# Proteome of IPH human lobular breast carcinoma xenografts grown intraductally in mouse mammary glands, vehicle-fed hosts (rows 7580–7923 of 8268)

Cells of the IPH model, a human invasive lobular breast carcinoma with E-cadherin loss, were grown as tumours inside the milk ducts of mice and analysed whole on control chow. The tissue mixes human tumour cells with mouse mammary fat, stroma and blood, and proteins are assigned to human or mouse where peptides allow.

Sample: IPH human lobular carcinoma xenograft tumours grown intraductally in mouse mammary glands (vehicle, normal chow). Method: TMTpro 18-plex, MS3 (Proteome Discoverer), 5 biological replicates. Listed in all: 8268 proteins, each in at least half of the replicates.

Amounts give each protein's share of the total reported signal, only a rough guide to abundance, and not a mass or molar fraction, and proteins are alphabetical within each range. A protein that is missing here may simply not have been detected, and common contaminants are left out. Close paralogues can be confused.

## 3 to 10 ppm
Gene	Organism
AAAS	Homo sapiens
Abcd3	Mus musculus
ABCG1	Homo sapiens
Abhd10	Mus musculus
Acsm3	Mus musculus
Adprs	Mus musculus
AGFG2	Homo sapiens
Akt1	Mus musculus
ALKBH2	Homo sapiens
AMBP	Homo sapiens
Anapc13	Mus musculus
AP3M1	Homo sapiens
AP4M1	Homo sapiens
APRT	Homo sapiens
ARB2A	Homo sapiens
ARHGAP17	Homo sapiens
ARHGEF35	Homo sapiens
ATP2B1	Homo sapiens
Atp6v1b1	Mus musculus
Atxn7l3b	Mus musculus
B1ARW8	Mus musculus
BBS1	Homo sapiens
Bcap29	Mus musculus
BCL7A	Homo sapiens
BIN3	Homo sapiens
BLTP3B	Homo sapiens
Bmpr2	Mus musculus
Bnip3	Mus musculus
BRD2	Homo sapiens
Bst2	Mus musculus
C5ar1	Mus musculus
CACNB1	Homo sapiens
Cadm4	Mus musculus
CAPN5	Homo sapiens
Ccdc69	Mus musculus
Cd99l2	Mus musculus
CDIPT	Homo sapiens
CDK19	Homo sapiens
Cdr2	Mus musculus
CES5A	Homo sapiens
CHEK2	Homo sapiens
CHST14	Homo sapiens
CHTF18	Homo sapiens
Ciao3	Mus musculus
Clic6	Mus musculus
Copg1	Mus musculus
Coq5	Mus musculus
Cpd	Mus musculus
CPQ	Homo sapiens
Creld1	Mus musculus
CRKL	Homo sapiens
Cryzl1	Mus musculus
Ctnnbl1	Mus musculus
Ctrb1	Mus musculus
Cuta	Mus musculus
DCAF5	Homo sapiens
DCP1B	Homo sapiens
Dcun1d3	Mus musculus
DDC	Homo sapiens
DDX5	Homo sapiens
DDX54	Homo sapiens
Ddx6	Mus musculus
DEPDC5	Homo sapiens
Dera	Mus musculus
Des	Mus musculus
DGCR6	Homo sapiens
DGKH	Homo sapiens
Dhrs7	Mus musculus
DHX57	Homo sapiens
Dip2b	Mus musculus
DLG4	Homo sapiens
Dnaaf10	Mus musculus
Dnajb1	Mus musculus
DNAL4	Homo sapiens
Dnm1	Mus musculus
Dpysl5	Mus musculus
Dsg2	Mus musculus
Dus3l	Mus musculus
DVL2	Homo sapiens
DYNC1I1	Homo sapiens
DYNLRB1	Homo sapiens
Eef1a1	Mus musculus
EFNB1	Homo sapiens
EHD4	Homo sapiens
Eif2b5	Mus musculus
EIF3L	Homo sapiens
Eif4e2	Mus musculus
EIF4H	Homo sapiens
Eif6	Mus musculus
Epb41l1	Mus musculus
Ero1a	Mus musculus
Exosc1	Mus musculus
FAM133B	Homo sapiens
FAM193A	Homo sapiens
Fam241a	Mus musculus
FAM89B	Homo sapiens
FBN1	Homo sapiens
Fcgr4	Mus musculus
FCHO2	Homo sapiens
FGD1	Homo sapiens
Foxk1	Mus musculus
Fubp1	Mus musculus
FXR1	Homo sapiens
Gak	Mus musculus
Galt	Mus musculus
GATA3	Homo sapiens
Gcn1	Mus musculus
Get3	Mus musculus
Gga2	Mus musculus
Ggps1	Mus musculus
Ggt1	Mus musculus
Git1	Mus musculus
GNAI1	Homo sapiens
GNB5	Homo sapiens
Gnpat	Mus musculus
GP2	Homo sapiens
GSTA4	Homo sapiens
GTF2E1	Homo sapiens
HECA	Homo sapiens
HIF1AN	Homo sapiens
HLCS	Homo sapiens
Homer3	Mus musculus
Hspa13	Mus musculus
HTRA2	Homo sapiens
Ift27	Mus musculus
IFT52	Homo sapiens
Igtp	Mus musculus
Ikbkb	Mus musculus
IMPA2	Homo sapiens
Ints14	Mus musculus
Ints4	Mus musculus
IQSEC2	Homo sapiens
Irf2bp2	Mus musculus
Itpa	Mus musculus
Jph2	Mus musculus
KATNA1	Homo sapiens
KDM4A	Homo sapiens
KIAA0319L	Homo sapiens
Kiaa0319l	Mus musculus
Kit	Mus musculus
KLF16	Homo sapiens
Lancl2	Mus musculus
Ldlrap1	Mus musculus
Lias	Mus musculus
LIPT2	Homo sapiens
Lnpk	Mus musculus
LONRF2	Homo sapiens
Lpgat1	Mus musculus
Lyz2	Mus musculus
MAN2C1	Homo sapiens
MAP4K4	Homo sapiens
Mapda	Mus musculus
Mark2	Mus musculus
MARVELD3	Homo sapiens
MCC	Homo sapiens
Mcee	Mus musculus
MCL1	Homo sapiens
Mcm6	Mus musculus
MECR	Homo sapiens
Med25	Mus musculus
Mepce	Mus musculus
Met	Mus musculus
METTL3	Homo sapiens
Mien1	Mus musculus
MINK1	Homo sapiens
MKRN2	Homo sapiens
Mpc1	Mus musculus
Mrap	Mus musculus
MRM3	Homo sapiens
MRNIP	Homo sapiens
Mrpl13	Mus musculus
Mrpl15	Mus musculus
MRPL18	Homo sapiens
MRPL21	Homo sapiens
Mrpl21	Mus musculus
Mrpl27	Mus musculus
Mrpl40	Mus musculus
MRPL43	Homo sapiens
MRPS16	Homo sapiens
MRPS18B	Homo sapiens
Mrps22	Mus musculus
MSN	Homo sapiens
MTERF4	Homo sapiens
Mtmr10	Mus musculus
Mtmr2	Mus musculus
Mtss1	Mus musculus
MUC20	Homo sapiens
MYADM	Homo sapiens
Myot	Mus musculus
MZT2A	Homo sapiens
Nck1	Mus musculus
NCKIPSD	Homo sapiens
NCOA7	Homo sapiens
Ndufa12	Mus musculus
Ndufaf1	Mus musculus
Ndufs5	Mus musculus
Nfib	Mus musculus
Nfic	Mus musculus
Nme3	Mus musculus
NME7	Homo sapiens
NPC1	Homo sapiens
Npepl1	Mus musculus
NPTN	Homo sapiens
NRIP3	Homo sapiens
Nup214	Mus musculus
OGFOD3	Homo sapiens
OSBP2	Homo sapiens
PARD3	Homo sapiens
PARG	Homo sapiens
PCSK1N	Homo sapiens
PDCD5	Homo sapiens
PDHA1	Homo sapiens
PDLIM7	Homo sapiens
Pdp1	Mus musculus
Pgghg	Mus musculus
PHF14	Homo sapiens
Pi4ka	Mus musculus
PIEZO1	Homo sapiens
PIK3CB	Homo sapiens
Pin1	Mus musculus
PLEKHG5	Homo sapiens
Pls1	Mus musculus
PLXNA2	Homo sapiens
POTEF	Homo sapiens
POTEJ	Homo sapiens
Ppif	Mus musculus
PPIP5K1	Homo sapiens
PPP2CB	Homo sapiens
Ppp2r2d	Mus musculus
PRIM1	Homo sapiens
PRMT6	Homo sapiens
Prpf6	Mus musculus
Psmd11	Mus musculus
PSMG1	Homo sapiens
Psph	Mus musculus
Ptges2	Mus musculus
PTGIS	Homo sapiens
PTPRN2	Homo sapiens
Pycr3	Mus musculus
RAB5A	Homo sapiens
Rabgap1l	Mus musculus
Rabgef1	Mus musculus
Rad50	Mus musculus
Ranbp10	Mus musculus
Ric8b	Mus musculus
RNF169	Homo sapiens
Rnf170	Mus musculus
Rpe	Mus musculus
RPE	Homo sapiens
RPL37	Homo sapiens
Rtn4rl2	Mus musculus
RTRAF	Mus musculus
S100a4	Mus musculus
S100A4	Homo sapiens
SAMD1	Homo sapiens
SBF2	Homo sapiens
Sbf2	Mus musculus
Sec16a	Mus musculus
SEC61A2	Homo sapiens
SEMA4C	Homo sapiens
Serpina3m	Mus musculus
SERPINA4	Homo sapiens
Setd3	Mus musculus
SETMAR	Homo sapiens
Sf3a3	Mus musculus
SGK2	Homo sapiens
Sh3glb1	Mus musculus
Shank3	Mus musculus
SHFL	Homo sapiens
Sirt5	Mus musculus
Slc25a20	Mus musculus
Slirp	Mus musculus
Sltm	Mus musculus
SMAD3	Homo sapiens
Smad5	Mus musculus
SMARCA4	Homo sapiens
Smcr8	Mus musculus
SMOC2	Homo sapiens
Smyd1	Mus musculus
SNAP25	Homo sapiens
SNCB	Homo sapiens
SNRPF	Homo sapiens
Sorl1	Mus musculus
Sp1	Mus musculus
Sp100	Mus musculus
SP4	Homo sapiens
Spcs2	Mus musculus
Spint1	Mus musculus
Sqstm1	Mus musculus
Srgap2	Mus musculus
Srprb	Mus musculus
Stambp	Mus musculus
Stat6	Mus musculus
STC2	Homo sapiens
Stx1a	Mus musculus
Stx5	Mus musculus
Stxbp5	Mus musculus
Supt16h	Mus musculus
Supt5h	Mus musculus
Sypl2	Mus musculus
TARS3	Homo sapiens
TBC1D17	Homo sapiens
TBC1D20	Homo sapiens
Tbca	Mus musculus
Tbcb	Mus musculus
Tdrkh	Mus musculus
Tecr	Mus musculus
TGFB1I1	Homo sapiens
Tinagl1	Mus musculus
TMEM67	Homo sapiens
Tmem87b	Mus musculus
TMEM94	Homo sapiens
Tollip	Mus musculus
Tpbg	Mus musculus
TPBG	Homo sapiens
Tppp	Mus musculus
Tram1	Mus musculus
TRERF1	Homo sapiens
TSC22D3	Homo sapiens
Tsn	Mus musculus
TSSC4	Homo sapiens
TTC5	Homo sapiens
TUBGCP3	Homo sapiens
Txnrd2	Mus musculus
UBE2E2	Homo sapiens
UBE2E3	Homo sapiens
UFD1	Homo sapiens
Unc13b	Mus musculus
USP30	Homo sapiens
UVSSA	Homo sapiens
VBP1	Homo sapiens
VMAC	Homo sapiens
Vps13a	Mus musculus
VPS26A	Homo sapiens
Vps37c	Mus musculus
Vps4b	Mus musculus
WASH6P	Homo sapiens
WDR45B	Homo sapiens
Wdr77	Mus musculus
Wdr91	Mus musculus
WNK4	Homo sapiens
Yap1	Mus musculus
Zfyve19	Mus musculus
ZNF592	Homo sapiens